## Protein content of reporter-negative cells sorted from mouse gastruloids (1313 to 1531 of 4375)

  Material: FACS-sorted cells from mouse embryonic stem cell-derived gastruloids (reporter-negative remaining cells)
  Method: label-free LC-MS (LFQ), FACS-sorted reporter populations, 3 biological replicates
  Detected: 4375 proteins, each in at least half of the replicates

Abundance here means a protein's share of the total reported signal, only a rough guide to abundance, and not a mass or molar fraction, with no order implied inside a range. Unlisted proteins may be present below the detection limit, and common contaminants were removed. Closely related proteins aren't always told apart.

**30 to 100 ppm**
gene_name	description
Aamp	Angio-associated migratory cell protein
Aatf	Protein AATF
Acaa1a/Acaa1b	3-ketoacyl-CoA thiolase A, peroxisomal
Acads	Short-chain specific acyl-CoA dehydrogenase, mitochondrial
Acat1	Acetyl-CoA acetyltransferase, mitochondrial
Acsl4	Long-chain-fatty-acid--CoA ligase 4
Adk	Adenosine kinase
Ahctf1	Protein ELYS
Akr7a2	Aflatoxin B1 aldehyde reductase member 2
Aldh4a1	Delta-1-pyrroline-5-carboxylate dehydrogenase, mitochondrial
Anapc5	Anaphase-promoting complex subunit 5
Ankrd17	Ankyrin repeat domain-containing protein 17
Anxa7	Annexin A7
Ap2m1	AP-2 complex subunit mu
Ap3d1	AP-3 complex subunit delta-1
Arf5	ADP-ribosylation factor 5
Asl	Argininosuccinate lyase
Atp2b1	Plasma membrane calcium-transporting ATPase 1
Atp5f1e	ATP synthase F(1) complex subunit epsilon, mitochondrial
Atp5mg	ATP synthase F(0) complex subunit g, mitochondrial
Atp5mk	ATP synthase F(0) complex subunit k, mitochondrial
Banf1	Barrier-to-autointegration factor
Bcas2	Pre-mRNA-splicing factor SPF27
Bptf	Bromodomain PHD finger transcription factor
Brd4	Bromodomain-containing protein 4
Cab39	Calcium-binding protein 39
Calu	Calumenin
Cdk2	Cyclin-dependent kinase 2
Cdk4	Cyclin-dependent kinase 4
Chd7	Chromodomain-helicase-DNA-binding protein 7
Clns1a	Methylosome subunit pICln
Coa3	Cytochrome c oxidase assembly factor 3 homolog, mitochondrial
Coro1b	Coronin-1B
Cotl1	Coactosin-like protein
Cox6b1	Cytochrome c oxidase subunit 6B1
Cpsf3	Cleavage and polyadenylation specificity factor subunit 3
Csnk1a1	Casein kinase I isoform alpha
Csnk2a2	Casein kinase II subunit alpha'
Cstf1	Cleavage stimulation factor subunit 1
Cstf2	Cleavage stimulation factor subunit 2
Cstf3	Cleavage stimulation factor subunit 3
Ctr9	RNA polymerase-associated protein CTR9 homolog
Cwc22	Pre-mRNA-splicing factor CWC22 homolog
Cyb5b	Cytochrome b5 type B
Dap3	Small ribosomal subunit protein mS29
Ddx20	Probable ATP-dependent RNA helicase DDX20
Dhrs1	Dehydrogenase/reductase SDR family member 1
Dhx36	ATP-dependent DNA/RNA helicase DHX36
Dnmt3a	DNA (cytosine-5)-methyltransferase 3A
Dnmt3b	DNA (cytosine-5)-methyltransferase 3B
Dpf2	Zinc finger protein ubi-d4
Eif2b3	Translation initiation factor eIF2B subunit gamma
Eif2b4	Translation initiation factor eIF2B subunit delta
Eloc	Elongin-C
Emc1	ER membrane protein complex subunit 1
Emg1	Ribosomal RNA small subunit methyltransferase NEP1
Eml4	Echinoderm microtubule-associated protein-like 4
Erlin2	Erlin-2
Fermt2	Fermitin family homolog 2
Fkbp1a	Peptidyl-prolyl cis-trans isomerase FKBP1A
Fkbp5	Peptidyl-prolyl cis-trans isomerase FKBP5
Fnta	Protein farnesyltransferase/geranylgeranyltransferase type-1 subunit alpha
Fxr2	RNA-binding protein FXR2
Gar1	H/ACA ribonucleoprotein complex subunit 1
Gclm	Glutamate--cysteine ligase regulatory subunit
Get4	Golgi to ER traffic protein 4 homolog
Gga2	ADP-ribosylation factor-binding protein GGA2
Glyr1	Cytokine-like nuclear factor N-PAC
Gmfb	Glia maturation factor beta
Gnb2	Guanine nucleotide-binding protein G(I)/G(S)/G(T) subunit beta-2
Gpx4	Phospholipid hydroperoxide glutathione peroxidase GPX4
Grb2	Growth factor receptor-bound protein 2
Gtf2f2	General transcription factor IIF subunit 2
H1f10	H1 histone family, member X
Hadhb	Trifunctional enzyme subunit beta, mitochondrial
Heatr3	HEAT repeat-containing protein 3
Hgs	Hepatocyte growth factor-regulated tyrosine kinase substrate
Hnrnph2	Heterogeneous nuclear ribonucleoprotein H2
Hspbp1	Hsp70-binding protein 1
Idh3g	Isocitrate dehydrogenase [NAD] subunit gamma 1, mitochondrial
Itgb1	Integrin beta-1
Jpt2	Jupiter microtubule associated homolog 2
Kdm3b	Lysine-specific demethylase 3B
Kif11	Kinesin-like protein KIF11
Kif15	Kinesin-like protein KIF15
Kif2a	Kinesin-like protein KIF2A
Kif2c	Kinesin-like protein KIF2C
Kpna1	Importin subunit alpha-5
Kpna4	Importin subunit alpha-3
Lamp2	Lysosome-associated membrane glycoprotein 2
Larp4	La-related protein 4
Lasp1	LIM and SH3 domain protein 1
Lman1	Protein ERGIC-53
LRWD1	Leucine-rich repeat and WD repeat-containing protein 1
Lsm4	U6 snRNA-associated Sm-like protein LSm4
Lsm6	U6 snRNA-associated Sm-like protein LSm6
Luc7l	Putative RNA-binding protein Luc7-like 1
Map2k1	Dual specificity mitogen-activated protein kinase kinase 1
Mbd3	Methyl-CpG-binding domain protein 3
Mesd	LRP chaperone MESD
Mest	Mesoderm-specific transcript protein
Mix23	Protein MIX23
Mpdu1	Mannose-P-dolichol utilization defect 1 protein
Mrps27	Small ribosomal subunit protein mS27
Msi2	RNA-binding protein Musashi homolog 2
Msto1	Protein misato homolog 1
Myl6	Myosin light polypeptide 6
Myo1b	Unconventional myosin-Ib
Naa10	N-alpha-acetyltransferase 10
Nae1	NEDD8-activating enzyme E1 regulatory subunit
Nans	N-acetylneuraminate-9-phosphate synthase
Ncbp3	Nuclear cap-binding protein subunit 3
Ndufa7	NADH dehydrogenase [ubiquinone] 1 alpha subcomplex subunit 7
Ndufb10	NADH dehydrogenase [ubiquinone] 1 beta subcomplex subunit 10
Nes	Nestin
Nif3l1	NIF3-like protein 1
Nit2	Omega-amidase NIT2
Nob1	RNA-binding protein NOB1
Noc4l	Nucleolar complex protein 4 homolog
Nop10	H/ACA ribonucleoprotein complex subunit 3
Nop53	Ribosome biogenesis protein NOP53
Nucb1	Nucleobindin-1
Nudcd2	NudC domain-containing protein 2
Nudcd3	NudC domain-containing protein 3
Nup35	Nucleoporin NUP35
Nup37	Nucleoporin Nup37
Nup62	Nuclear pore glycoprotein p62
Nutf2	Nuclear transport factor 2
Ogdhl	2-oxoglutarate dehydrogenase-like, mitochondrial
Ogfr	Opioid growth factor receptor
Oxsr1	Serine/threonine-protein kinase OSR1
Paf1	RNA polymerase II-associated factor 1 homolog
Pak1	Serine/threonine-protein kinase PAK 1
Pak1ip1	p21-activated protein kinase-interacting protein 1
Papola	Poly(A) polymerase alpha
Pbrm1	Protein polybromo-1
Pcnp	PEST proteolytic signal-containing nuclear protein
Pcyt2	Ethanolamine-phosphate cytidylyltransferase
Pdcd4	Programmed cell death protein 4
Pdcd5	Programmed cell death protein 5
Pdxdc1	Pyridoxal-dependent decarboxylase domain-containing protein 1
Pfdn2	Prefoldin subunit 2
Pgm1	Phosphoglucomutase-1
Phf6	PHD finger protein 6
Plpbp	Pyridoxal phosphate homeostasis protein
Pmpcb	Mitochondrial-processing peptidase subunit beta
Pogz	Pogo transposable element with ZNF domain
Polr1b	DNA-directed RNA polymerase I subunit RPA2
Ppp1cb	Serine/threonine-protein phosphatase PP1-beta catalytic subunit
Ppp4c	Serine/threonine-protein phosphatase 4 catalytic subunit
Ppp6r3	Serine/threonine-protein phosphatase 6 regulatory subunit 3
Ppwd1	Peptidylprolyl isomerase domain and WD repeat-containing protein 1
Prim1	DNA primase small subunit
Prkar1a	cAMP-dependent protein kinase type I-alpha regulatory subunit
Prps2	Ribose-phosphate pyrophosphokinase 2
Pygb	Glycogen phosphorylase, brain form
Qki	KH domain-containing RNA-binding protein QKI
Rab18	Ras-related protein Rab-18
Rae1	mRNA export factor
Rbm17	Splicing factor 45
Rbm19	Probable RNA-binding protein 19
Rbm22	Pre-mRNA-splicing factor RBM22
Rnf2	E3 ubiquitin-protein ligase RING2
Rnps1	RNA-binding protein with serine-rich domain 1
Rpa3	Replication protein A 14 kDa subunit
Rps27l	Small ribosomal subunit protein eS27-like
Samm50	Sorting and assembly machinery component 50 homolog
Sdad1	Protein SDA1 homolog
Sec11a	Signal peptidase complex catalytic subunit SEC11A
Sec13	Protein SEC13 homolog
Sec23ip	SEC23-interacting protein
Sec61g	Protein transport protein Sec61 subunit gamma
Sf3b4	Splicing factor 3B subunit 4
Sf3b6	Splicing factor 3B subunit 6
Sfxn1	Sideroflexin-1
Sgpl1	Sphingosine-1-phosphate lyase 1
Skic8	Superkiller complex protein 8
Slc25a1	Tricarboxylate transport protein, mitochondrial
Smarce1	SWI/SNF-related matrix-associated actin-dependent regulator of chromatin subfamily E member 1
Sms	Spermine synthase
Smyd5	Protein-lysine N-trimethyltransferase SMYD5
Snrpf	Small nuclear ribonucleoprotein F
Snrpg	Small nuclear ribonucleoprotein G
Snx3	Sorting nexin-3
Srprb	Signal recognition particle receptor subunit beta
Srsf11	Serine and arginine-rich splicing factor 11
Stn1	CST complex subunit STN1
Strbp	Spermatid perinuclear RNA-binding protein
Stt3b	Dolichyl-diphosphooligosaccharide--protein glycosyltransferase subunit STT3B
Tbc1d13	TBC1 domain family member 13
Thoc1	THO complex subunit 1
Thoc6	THO complex subunit 6 homolog
Thumpd3	tRNA (guanine(6)-N(2))-methyltransferase THUMP3
Timm44	Mitochondrial import inner membrane translocase subunit TIM44
Tm9sf2	Transmembrane 9 superfamily member 2
Tm9sf3	Transmembrane 9 superfamily member 3
Tmed2	Transmembrane emp24 domain-containing protein 2
Tmed9	Transmembrane emp24 domain-containing protein 9
Tmem214	Transmembrane protein 214
Tra2a	Transformer-2 protein homolog alpha
Tsfm	Elongation factor Ts, mitochondrial
Tubg1/Tubg2	Tubulin gamma-1 chain
Twf1	Twinfilin-1
Uba3	NEDD8-activating enzyme E1 catalytic subunit
Ublcp1	Ubiquitin-like domain-containing CTD phosphatase 1
Ubqln1	Ubiquilin-1
Uchl3	Ubiquitin carboxyl-terminal hydrolase isozyme L3
Ugdh	UDP-glucose 6-dehydrogenase
Usp15	Ubiquitin carboxyl-terminal hydrolase 15
Usp47	Ubiquitin carboxyl-terminal hydrolase 47
Utp4	U3 small nucleolar RNA-associated protein 4 homolog
Vapb	Vesicle-associated membrane protein-associated protein B
Vps36	Vacuolar protein-sorting-associated protein 36
Vrk1	Serine/threonine-protein kinase VRK1
Vta1	Vacuolar protein sorting-associated protein VTA1 homolog
Xpo4	Exportin-4
Znf326	DBIRD complex subunit ZNF326
Znf638	Zinc finger protein 638
Zranb2	Zinc finger Ran-binding domain-containing protein 2